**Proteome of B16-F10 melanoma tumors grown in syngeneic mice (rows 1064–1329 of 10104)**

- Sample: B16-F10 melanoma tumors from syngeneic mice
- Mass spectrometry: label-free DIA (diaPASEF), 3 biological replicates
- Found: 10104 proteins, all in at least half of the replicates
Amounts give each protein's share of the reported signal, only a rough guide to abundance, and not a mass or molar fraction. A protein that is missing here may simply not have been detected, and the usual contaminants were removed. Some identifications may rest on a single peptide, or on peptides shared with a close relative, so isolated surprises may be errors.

rank	symbol	accession	protein_name	share (ppm)	seen_in
1064	Mthfd2	P18155	Bifunctional methylenetetrahydrofolate dehydrogenase/cyclohydrolase, mitochondrial	170	3/3
1065	Pgm1	Q9D0F9	Phosphoglucomutase-1	170	3/3
1066	Arpc5	Q9CPW4	Actin-related protein 2/3 complex subunit 5	170	3/3
1067	Atp6v1c1	Q9Z1G3	V-type proton ATPase subunit C 1	160	3/3
1068	Sf3a1	Q8K4Z5	Splicing factor 3A subunit 1	160	3/3
1069	Tmem97	Q8VD00	Sigma intracellular receptor 2	160	3/3
1070	Vps29	Q9QZ88	Vacuolar protein sorting-associated protein 29	160	3/3
1071	Pafah1b1	P63005	Platelet-activating factor acetylhydrolase IB subunit beta	160	3/3
1072	Ddx18	Q8K363	ATP-dependent RNA helicase DDX18	160	3/3
1073	Psmb1	O09061	Proteasome subunit beta type-1	160	3/3
1074	Myo1c	Q9WTI7	Unconventional myosin-Ic	160	3/3
1075	Cd36	Q08857	Platelet glycoprotein 4	160	3/3
1076	Hmgb1	P63158	High mobility group protein B1	160	3/3
1077	Psmd3	P14685	26S proteasome non-ATPase regulatory subunit 3	160	3/3
1078	Hexb	P20060	Beta-hexosaminidase subunit beta	160	3/3
1079	Nudt21	Q9CQF3	Cleavage and polyadenylation specificity factor subunit 5	160	3/3
1080	Cand1	Q6ZQ38	Cullin-associated NEDD8-dissociated protein 1	160	3/3
1081	Dnaja3	Q99M87	DnaJ homolog subfamily A member 3, mitochondrial	160	3/3
1082	Psma3	O70435	Proteasome subunit alpha type-3	160	3/3
1083	Abcd3	P55096	ATP-binding cassette sub-family D member 3	160	3/3
1084	Sox2	P48432	Transcription factor SOX-2	160	2/3
1085	Snrnp40	Q6PE01	U5 small nuclear ribonucleoprotein 40 kDa protein	160	3/3
1086	Pqbp1	Q91VJ5	Polyglutamine-binding protein 1	160	3/3
1087	Eif3h	Q91WK2	Eukaryotic translation initiation factor 3 subunit H	160	3/3
1088	Plxna1	P70206	Plexin-A1	160	3/3
1089	Mpc2	Q9D023	Mitochondrial pyruvate carrier 2	160	3/3
1090	Dap3	Q9ER88	Small ribosomal subunit protein mS29	160	3/3
1091	Cse1l	Q9ERK4	Exportin-2	160	3/3
1092	Ktn1	Q61595	Kinectin	160	3/3
1093	Vps26a	P40336	Vacuolar protein sorting-associated protein 26A	160	3/3
1094	Tuba4a	P68368	Tubulin alpha-4A chain	160	3/3
1095	Pdk3	Q922H2	[Pyruvate dehydrogenase (acetyl-transferring)] kinase isozyme 3, mitochondrial	160	3/3
1096	Rcn1	Q05186	Reticulocalbin-1	160	3/3
1097	Wars2	Q9CYK1	Tryptophan--tRNA ligase, mitochondrial	160	3/3
1098	Arpc1b	Q9WV32	Actin-related protein 2/3 complex subunit 1B	160	3/3
1099	Bop1	P97452	Ribosome biogenesis protein BOP1	160	3/3
1100	Hdgfl2	Q3UMU9	Hepatoma-derived growth factor-related protein 2	160	3/3
1101	Slc25a10	Q9QZD8	Mitochondrial dicarboxylate carrier	160	3/3
1102	Ncoa5	Q91W39	Nuclear receptor coactivator 5	160	3/3
1103	Wars1	P32921	Tryptophan--tRNA ligase, cytoplasmic	160	3/3
1104	Atp5mk	Q78IK2	ATP synthase F(0) complex subunit k, mitochondrial	160	3/3
1105	Ap2b1	Q9DBG3	AP-2 complex subunit beta	160	3/3
1106	Tmod3	Q9JHJ0	Tropomodulin-3	160	3/3
1107	Fabp4	P04117	Fatty acid-binding protein, adipocyte	160	3/3
1108	Mrto4	Q9D0I8	mRNA turnover protein 4 homolog	160	3/3
1109	Snrpf	P62307	Small nuclear ribonucleoprotein F	160	3/3
1110	Luc7l3	Q5SUF2	Luc7-like protein 3	160	3/3
1111	Mia3	Q8BI84	Transport and Golgi organization protein 1 homolog	160	3/3
1112	Psmb2	Q9R1P3	Proteasome subunit beta type-2	160	3/3
1113	Cd81	P35762	CD81 antigen	160	3/3
1114	Mtco1	P00397	Cytochrome c oxidase subunit 1	160	3/3
1115	Blvrb	Q923D2	Flavin reductase (NADPH)	160	3/3
1116	Acot7	Q91V12	Cytosolic acyl coenzyme A thioester hydrolase	160	3/3
1117	Zmpste24	Q80W54	CAAX prenyl protease 1 homolog	160	3/3
1118	Scd4	Q6T707	Stearoyl-CoA desaturase 4	160	3/3
1119	Lama4	P97927	Laminin subunit alpha-4	160	3/3
1120	Sqle	P52019	Squalene monooxygenase	160	3/3
1121	Cltb	Q6IRU5	Clathrin light chain B	160	3/3
1122	Prdx5	P99029	Peroxiredoxin-5, mitochondrial	160	3/3
1123	Akr1a1	Q9JII6	Aldo-keto reductase family 1 member A1	160	3/3
1124	Cnn3	Q9DAW9	Calponin-3	160	3/3
1125	Fv4	P11370	Retrovirus-related Env polyprotein from Fv-4 locus	150	3/3
1126	Ipo4	Q8VI75	Importin-4	150	3/3
1127	Gpd2	Q64521	Glycerol-3-phosphate dehydrogenase, mitochondrial	150	3/3
1128	Cdk1	P11440	Cyclin-dependent kinase 1	150	3/3
1129	Cept1	Q8BGS7	Choline/ethanolaminephosphotransferase 1	150	3/3
1130	Abhd12	Q99LR1	Lysophosphatidylserine lipase ABHD12	150	3/3
1131	Atp13a1	Q9EPE9	Endoplasmic reticulum transmembrane helix translocase	150	3/3
1132	Acp1	Q9D358	Low molecular weight phosphotyrosine protein phosphatase	150	3/3
1133	Psmd4	O35226	26S proteasome non-ATPase regulatory subunit 4	150	3/3
1134	Wdfy1	E9Q4P1	WD repeat and FYVE domain-containing protein 1	150	3/3
1135	Pam16	Q9CQV1	Mitochondrial import inner membrane translocase subunit TIM16	150	3/3
1136	Arf5	P84084	ADP-ribosylation factor 5	150	3/3
1137	Arpc5l	Q9D898	Actin-related protein 2/3 complex subunit 5-like protein	150	3/3
1138	Phf5a	P83870	PHD finger-like domain-containing protein 5A	150	3/3
1139	Stom	P54116	Stomatin	150	3/3
1140	Itga2b	Q9QUM0	Integrin alpha-IIb	150	3/3
1141	Prps1	Q9D7G0	Ribose-phosphate pyrophosphokinase 1	150	3/3
1142	Pon2	Q62086	Serum paraoxonase/arylesterase 2	150	3/3
1143	Cdc5l	Q6A068	Cell division cycle 5-like protein	150	3/3
1144	Usp14	Q9JMA1	Ubiquitin carboxyl-terminal hydrolase 14	150	3/3
1145	Actl6a	Q9Z2N8	Actin-like protein 6A	150	3/3
1146	Eif1a	Q60872	Eukaryotic translation initiation factor 1A	150	3/3
1147	Lima1	Q9ERG0	LIM domain and actin-binding protein 1	150	3/3
1148	Arf4	P61750	ADP-ribosylation factor 4	150	3/3
1149	Ppp1ca	P62137	Serine/threonine-protein phosphatase PP1-alpha catalytic subunit	150	3/3
1150	Prpf40a	Q9R1C7	Pre-mRNA-processing factor 40 homolog A	150	3/3
1151	Ctnnb1	Q02248	Catenin beta-1	150	3/3
1152	Clpb	Q60649	Mitochondrial disaggregase	150	3/3
1153	Ndufs5	Q99LY9	NADH dehydrogenase [ubiquinone] iron-sulfur protein 5	150	3/3
1154	Ndufa6	Q9CQZ5	NADH dehydrogenase [ubiquinone] 1 alpha subcomplex subunit 6	150	3/3
1155	Gpaa1	Q9WTK3	GPI-anchor transamidase component GPAA1	150	3/3
1156	Rasa3	Q60790	Ras GTPase-activating protein 3	150	3/3
1157	Ralb	Q9JIW9	Ras-related protein Ral-B	150	3/3
1158	Serpina3n	Q91WP6	Serine protease inhibitor A3N	150	3/3
1159	Lgals3	P16110	Galectin-3	150	3/3
1160	Nsun2	Q1HFZ0	RNA cytosine C(5)-methyltransferase NSUN2	150	3/3
1161	Dut	Q9CQ43	Deoxyuridine 5'-triphosphate nucleotidohydrolase	150	3/3
1162	Nsfl1c	Q9CZ44	NSFL1 cofactor p47	150	3/3
1163	Mydgf	Q9CPT4	Myeloid-derived growth factor	150	3/3
1164	Rrp1	P56183	Ribosomal RNA processing protein 1 homolog A	150	3/3
1165	Aup1	P70295	Lipid droplet-regulating VLDL assembly factor AUP1	150	3/3
1166	Xrcc5	P27641	X-ray repair cross-complementing protein 5	150	3/3
1167	Sf3b5	Q923D4	Splicing factor 3B subunit 5	150	3/3
1168	Irgm1	Q60766	Immunity-related GTPase family M protein 1	150	3/3
1169	Upf1	Q9EPU0	Regulator of nonsense transcripts 1	150	3/3
1170	Glo1	Q9CPU0	Lactoylglutathione lyase	150	3/3
1171	Mrpl38	Q8K2M0	Large ribosomal subunit protein mL38	150	3/3
1172	Rars1	Q9D0I9	Arginine--tRNA ligase, cytoplasmic	150	3/3
1173	Psmd1	Q3TXS7	26S proteasome non-ATPase regulatory subunit 1	150	3/3
1174	Asns	Q61024	Asparagine synthetase [glutamine-hydrolyzing]	150	3/3
1175	Gorasp2	Q99JX3	Golgi reassembly-stacking protein 2	150	3/3
1176	Psme3	P61290	Proteasome activator complex subunit 3	150	3/3
1177	Fis1	Q9CQ92	Mitochondrial fission 1 protein	150	3/3
1178	Bag2	Q91YN9	BAG family molecular chaperone regulator 2	150	3/3
1179	Bgn	P28653	Biglycan	150	3/3
1180	Lap3	Q9CPY7	Cytosol aminopeptidase	150	3/3
1181	Pbdc1	Q9D0B6	Protein PBDC1	150	3/3
1182	Dhrs4	Q99LB2	Dehydrogenase/reductase SDR family member 4	150	3/3
1183	Chp1	P61022	Calcineurin B homologous protein 1	150	3/3
1184	Timm8a1	Q9WVA2	Mitochondrial import inner membrane translocase subunit Tim8 A	150	3/3
1185	Pycr2	Q922Q4	Pyrroline-5-carboxylate reductase 2	150	3/3
1186	Ddx39a	Q8VDW0	ATP-dependent RNA helicase DDX39A	150	3/3
1187	Ssr2	Q9CPW5	Translocon-associated protein subunit beta	150	3/3
1188	Reep5	Q60870	Receptor expression-enhancing protein 5	150	3/3
1189	Pes1	Q9EQ61	Pescadillo homolog	150	3/3
1190	Nup98	Q6PFD9	Nuclear pore complex protein Nup98-Nup96	150	3/3
1191	Ndufa11	Q9D8B4	NADH dehydrogenase [ubiquinone] 1 alpha subcomplex subunit 11	150	3/3
1192	Eif2s2	Q99L45	Eukaryotic translation initiation factor 2 subunit 2	150	3/3
1193	Mt-Cyb	P00158	Cytochrome b	150	3/3
1194	Nup155	Q99P88	Nuclear pore complex protein Nup155	140	3/3
1195	Napg	Q9CWZ7	Gamma-soluble NSF attachment protein	140	3/3
1196	Mapk1	P63085	Mitogen-activated protein kinase 1	140	3/3
1197	Sel1l	Q9Z2G6	Protein sel-1 homolog 1	140	3/3
1198	Tars1	Q9D0R2	Threonine--tRNA ligase 1, cytoplasmic	140	3/3
1199	Anxa7	Q07076	Annexin A7	140	3/3
1200	Bdh1	Q80XN0	D-beta-hydroxybutyrate dehydrogenase, mitochondrial	140	3/3
1201	Cpne3	Q8BT60	Copine-3	140	3/3
1202	Msmo1	Q9CRA4	Methylsterol monooxygenase 1	140	3/3
1203	Dab2ip	Q3UHC7	Disabled homolog 2-interacting protein	140	3/3
1204	St3gal6	Q8VIB3	Type 2 lactosamine alpha-2,3-sialyltransferase	140	3/3
1205	Timm23	Q9WTQ8	Mitochondrial import inner membrane translocase subunit Tim23	140	3/3
1206	Nktr	P30415	NK-tumor recognition protein	140	3/3
1207	Dpm3	Q9D1Q4	Dolichol-phosphate mannosyltransferase subunit 3	140	3/3
1208	Npc1	O35604	NPC intracellular cholesterol transporter 1	140	3/3
1209	Alg2	Q9DBE8	Alpha-1,3/1,6-mannosyltransferase ALG2	140	3/3
1210	Apoh	Q01339	Beta-2-glycoprotein 1	140	3/3
1211	Timm8b	P62077	Mitochondrial import inner membrane translocase subunit Tim8 B	140	3/3
1212	Dhrs1	Q99L04	Dehydrogenase/reductase SDR family member 1	140	3/3
1213	Rps27l	Q6ZWY3	Small ribosomal subunit protein eS27-like	140	3/3
1214	Col4a2	P08122	Collagen alpha-2(IV) chain	140	3/3
1215	Dbt	P53395	Lipoamide acyltransferase component of branched-chain alpha-keto acid dehydrogenase complex, mitochondrial	140	3/3
1216	Atp7a	Q64430	Copper-transporting ATPase 1	140	3/3
1217	Bnip1	Q6QD59	Vesicle transport protein SEC20	140	3/3
1218	Ccdc159	Q8C963	Coiled-coil domain-containing protein 159	140	3/3
1219	Myh14	Q6URW6	Myosin-14	140	3/3
1220	Pycr1	Q922W5	Pyrroline-5-carboxylate reductase 1, mitochondrial	140	3/3
1221	Mrps9	Q9D7N3	Small ribosomal subunit protein uS9m	140	3/3
1222	Txnrd1	Q9JMH6	Thioredoxin reductase 1, cytoplasmic	140	3/3
1223	P4ha2	Q60716	Prolyl 4-hydroxylase subunit alpha-2	140	3/3
1224	Cdc42	P60766	Cell division control protein 42 homolog	140	3/3
1225	Ivd	Q9JHI5	Isovaleryl-CoA dehydrogenase, mitochondrial	140	3/3
1226	Ist1	Q9CX00	IST1 homolog	140	3/3
1227	Mrps34	Q9JIK9	Small ribosomal subunit protein mS34	140	3/3
1228	Kmt2d	Q6PDK2	Histone-lysine N-methyltransferase 2D	140	3/3
1229	Tmco1	Q921L3	Calcium load-activated calcium channel	140	3/3
1230	Arfgef3	Q3UGY8	Brefeldin A-inhibited guanine nucleotide-exchange protein 3	140	3/3
1231	Smarcc1	P97496	SWI/SNF complex subunit SMARCC1	140	3/3
1232	Sbno1	Q689Z5	Protein strawberry notch homolog 1	140	3/3
1233	Fabp3	P11404	Fatty acid-binding protein, heart	140	3/3
1234	Emc8	O70378	ER membrane protein complex subunit 8	140	3/3
1235	Clpp	O88696	ATP-dependent Clp protease proteolytic subunit, mitochondrial	140	3/3
1236	Ranbp2	Q9ERU9	E3 SUMO-protein ligase RanBP2	140	3/3
1237	Ap2s1	P62743	AP-2 complex subunit sigma	140	3/3
1238	Dct	P29812	L-dopachrome tautomerase	140	3/3
1239	Eci1	P42125	Enoyl-CoA delta isomerase 1, mitochondrial	140	3/3
1240	Plbd2	Q3TCN2	Putative phospholipase B-like 2	140	3/3
1241	Dnajc10	Q9DC23	DnaJ homolog subfamily C member 10	140	3/3
1242	Bpgm	P15327	Bisphosphoglycerate mutase	140	3/3
1243	Tpp2	Q64514	Tripeptidyl-peptidase 2	140	3/3
1244	Cog6	Q8R3I3	Conserved oligomeric Golgi complex subunit 6	140	3/3
1245	Chpf	Q6IQX7	Chondroitin sulfate synthase 2	140	3/3
1246	Timm44	O35857	Mitochondrial import inner membrane translocase subunit TIM44	140	3/3
1247	Agpat1	O35083	1-acyl-sn-glycerol-3-phosphate acyltransferase alpha	130	3/3
1248	Gtpbp4	Q99ME9	GTP-binding protein 4	130	3/3
1249	Scrib	Q80U72	Protein scribble homolog	130	3/3
1250	Prkar1a	Q9DBC7	cAMP-dependent protein kinase type I-alpha regulatory subunit	130	3/3
1251	Nid2	O88322	Nidogen-2	130	3/3
1252	Smu1	Q3UKJ7	WD40 repeat-containing protein SMU1	130	3/3
1253	Cotl1	Q9CQI6	Coactosin-like protein	130	3/3
1254	Arhgap1	Q5FWK3	Rho GTPase-activating protein 1	130	3/3
1255	Crebzf	Q91ZR3	CREB/ATF bZIP transcription factor	130	3/3
1256	Mrps5	Q99N87	Small ribosomal subunit protein uS5m	130	3/3
1257	Far1	Q922J9	Fatty acyl-CoA reductase 1	130	3/3
1258	Apool	Q78IK4	MICOS complex subunit Mic27	130	3/3
1259	Gns	Q8BFR4	N-acetylglucosamine-6-sulfatase	130	3/3
1260	Rtcb	Q99LF4	RNA-splicing ligase RtcB homolog	130	3/3
1261	Hpca	P84075	Neuron-specific calcium-binding protein hippocalcin	130	3/3
1262	Syne2	Q6ZWQ0	Nesprin-2	130	3/3
1263	Gna13	P27601	Guanine nucleotide-binding protein subunit alpha-13	130	3/3
1264	Ppm1g	Q61074	Protein phosphatase 1G	130	3/3
1265	Nans	Q99J77	N-acetylneuraminate-9-phosphate synthase	130	3/3
1266	Gfpt1	P47856	Glutamine--fructose-6-phosphate aminotransferase [isomerizing] 1	130	3/3
1267	Copg1	Q9QZE5	Coatomer subunit gamma-1	130	3/3
1268	Vcl	Q64727	Vinculin	130	3/3
1269	Tmem165	P52875	Putative divalent cation/proton antiporter TMEM165	130	3/3
1270	Mrpl35	Q9CQL6	Large ribosomal subunit protein bL35m	130	3/3
1271	Nup43	P59235	Nucleoporin Nup43	130	3/3
1272	Col1a1	P11087	Collagen alpha-1(I) chain	130	3/3
1273	Pcca	Q91ZA3	Propionyl-CoA carboxylase alpha chain, mitochondrial	130	3/3
1274	Tmem258	P61166	Dolichyl-diphosphooligosaccharide--protein glycosyltransferase subunit TMEM258	130	3/3
1275	Parp1	P11103	Poly [ADP-ribose] polymerase 1	130	3/3
1276	Gnaq	P21279	Guanine nucleotide-binding protein G(q) subunit alpha	130	3/3
1277	Opa1	P58281	Dynamin-like GTPase OPA1, mitochondrial	130	3/3
1278	Mgat2	Q921V5	Alpha-1,6-mannosyl-glycoprotein 2-beta-N-acetylglucosaminyltransferase	130	3/3
1279	Eif1	P48024	Eukaryotic translation initiation factor 1	130	3/3
1280	Os9	Q8K2C7	Protein OS-9	130	3/3
1281	Ube2m	P61082	NEDD8-conjugating enzyme Ubc12	130	3/3
1282	Psma5	Q9Z2U1	Proteasome subunit alpha type-5	130	3/3
1283	Eif3d	O70194	Eukaryotic translation initiation factor 3 subunit D	130	3/3
1284	Actr1a	P61164	Alpha-centractin	130	3/3
1285	Cpne8	Q9DC53	Copine-8	130	3/3
1286	Lars1	Q8BMJ2	Leucine--tRNA ligase, cytoplasmic	130	3/3
1287	Pdcd6	P12815	Programmed cell death protein 6	130	3/3
1288	G6pdx	Q00612	Glucose-6-phosphate 1-dehydrogenase X	130	3/3
1289	Eif3l	Q8QZY1	Eukaryotic translation initiation factor 3 subunit L	130	3/3
1290	Plin3	Q9DBG5	Perilipin-3	130	3/3
1291	Aspn	Q99MQ4	Asporin	130	3/3
1292	Rad23b	P54728	UV excision repair protein RAD23 homolog B	130	3/3
1293	Anks1a	P59672	Ankyrin repeat and SAM domain-containing protein 1A	130	3/3
1294	Ccar1	Q8CH18	Cell division cycle and apoptosis regulator protein 1	130	3/3
1295	Actbl2	Q8BFZ3	Beta-actin-like protein 2	130	3/3
1296	Spr	Q64105	Sepiapterin reductase	130	3/3
1297	Thy1	P01831	Thy-1 membrane glycoprotein	130	3/3
1298	Dynll1	P63168	Dynein light chain 1, cytoplasmic	130	3/3
1299	Crocc	Q8CJ40	Rootletin	130	3/3
1300	Ehd2	Q8BH64	EH domain-containing protein 2	130	3/3
1301	Emb	P21995	Embigin	130	3/3
1302	Nptn	P97300	Neuroplastin	130	3/3
1303	Tomm22	Q9CPQ3	Mitochondrial import receptor subunit TOM22 homolog	130	3/3
1304	Stmn1	P54227	Stathmin	130	3/3
1305	Aldh3a1	P47739	Aldehyde dehydrogenase, dimeric NADP-preferring	130	3/3
1306	Tra2b	P62996	Transformer-2 protein homolog beta	130	3/3
1307	Pds5a	Q6A026	Sister chromatid cohesion protein PDS5 homolog A	130	3/3
1308	Pigu	Q8K358	GPI-anchor transamidase component PIGU	130	3/3
1309	mt-Co3	P00416	Cytochrome c oxidase subunit 3	130	3/3
1310	Abce1	P61222	ATP-binding cassette sub-family E member 1	130	3/3
1311	Galnt2	Q6PB93	Polypeptide N-acetylgalactosaminyltransferase 2	130	3/3
1312	Glod4	Q9CPV4	Glyoxalase domain-containing protein 4	130	3/3
1313	Qki	Q9QYS9	KH domain-containing RNA-binding protein QKI	130	3/3
1314	Dhfr	P00375	Dihydrofolate reductase	130	3/3
1315	Slc25a17	O70579	Peroxisomal membrane protein PMP34	130	3/3
1316	Ndufa12	Q7TMF3	NADH dehydrogenase [ubiquinone] 1 alpha subcomplex subunit 12	130	3/3
1317	Pum3	Q8BKS9	Pumilio homolog 3	130	3/3
1318	Atp6v1d	P57746	V-type proton ATPase subunit D	130	3/3
1319	Plod3	Q9R0E1	Multifunctional procollagen lysine hydroxylase and glycosyltransferase LH3	130	3/3
1320	Galnt1	O08912	Polypeptide N-acetylgalactosaminyltransferase 1	130	3/3
1321	Emd	O08579	Emerin	130	3/3
1322	Lcp1	Q61233	Plastin-2	120	3/3
1323	Ghitm	Q91VC9	Growth hormone-inducible transmembrane protein	120	3/3
1324	Atp2b1	G5E829	Plasma membrane calcium-transporting ATPase 1	120	3/3
1325	Ehhadh	Q9DBM2	Peroxisomal bifunctional enzyme	120	3/3
1326	Mrpl41	Q9CQN7	Large ribosomal subunit protein mL41	120	3/3
1327	Snrpc	Q62241	U1 small nuclear ribonucleoprotein C	120	3/3
1328	Mrpl50	Q8VDT9	Large ribosomal subunit protein mL50	120	3/3
1329	Cpd	O89001	Carboxypeptidase D	120	3/3